Title: RPS9A, Small ribosomal subunit protein uS4A in Saccharomyces cerevisiae [O13516]

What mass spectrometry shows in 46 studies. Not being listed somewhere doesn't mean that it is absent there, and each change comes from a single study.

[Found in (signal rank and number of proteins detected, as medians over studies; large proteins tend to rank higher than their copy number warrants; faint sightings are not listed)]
cultured cells: #120 of 3400 (37 studies, middle half 46 to 810)
yeast bread (Triticum aestivum with Saccharomyces cerevisiae): #380 of 1400 (1 study)

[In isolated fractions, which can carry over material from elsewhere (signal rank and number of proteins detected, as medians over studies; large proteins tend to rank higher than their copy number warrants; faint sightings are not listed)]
cultured cells, ribosomes: #220 of 1900 (1 study)
cultured cells, 78,000 g pellet: #310 of 2800 (1 study)
cultured cells, 24,000 g pellet: #750 of 3400 (1 study)

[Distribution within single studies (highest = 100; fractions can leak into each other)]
fractions of cultured cells: 100 kDa filter retentate 100, 50 kDa filter retentate 2, 30 kDa filter retentate 1
fractions of cultured cells: 78,000 g pellet 100, 24,000 g pellet 43, cytosol 35, 1,000 g pellet 26, down to 6,000 g pellet 15

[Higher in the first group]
Saccharomyces cerevisiae chemostat cultures at dilution rate 0.2 per hour; nitrogen limitation (C/N 30) vs carbon limitation: 2.6-fold (n=2)
Saccharomyces cerevisiae chemostat cultures at dilution rate 0.2 per hour; nitrogen limitation (C/N 50) vs carbon limitation: 3.8-fold (n=2)
Saccharomyces cerevisiae chemostat cultures at dilution rate 0.2 per hour; nitrogen limitation (C/N 115) vs carbon limitation: 4.7-fold (n=2)
Saccharomyces cerevisiae cells; 2 h recovery vs YPE growth, wild type: 1.6-fold (n=3)
Saccharomyces cerevisiae W303-derived yeast cells; atg13 deletion vs wild type, both under nitrogen starvation: 1.7-fold (n=3)

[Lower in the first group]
Saccharomyces cerevisiae cells grown in synthetic complete glucose medium; ups1Δ vs wild type: 1.6-fold (n=4)
Saccharomyces cerevisiae cells; Hsf1 depletion with Msn2/Msn4 deletion vs wild type, at 37 °C for 60 min: 1.8-fold (n=3)
Saccharomyces cerevisiae BY4741 cells grown in YPD; tif51A-3 eIF5A mutant vs wild-type, both at 25°C: 1.6-fold (n=3)
whole-cell homogenate of Saccharomyces cerevisiae (strain SSY122) cells grown in SCD medium; 8 mM DTT (2 h) vs untreated: 1.9-fold (n=3)

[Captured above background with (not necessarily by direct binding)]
TAP pull-downs from Saccharomyces cerevisiae BY4741 cells grown in YPD; Prp43-TAP pull-down vs untagged control pull-down: 6.4-fold (n=4)
anti-FLAG pull-downs from Saccharomyces cerevisiae cells; FLAG-tagged Jlp2 pull-down vs HA-tagged Jlp2 control: 5.6-fold (n=4)

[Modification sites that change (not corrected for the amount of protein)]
S184 phosphorylation (O13516): Saccharomyces cerevisiae cells grown in SD medium; heat shock vs exponential growth, both untreated: quantified only in heat shock untreated (n=3)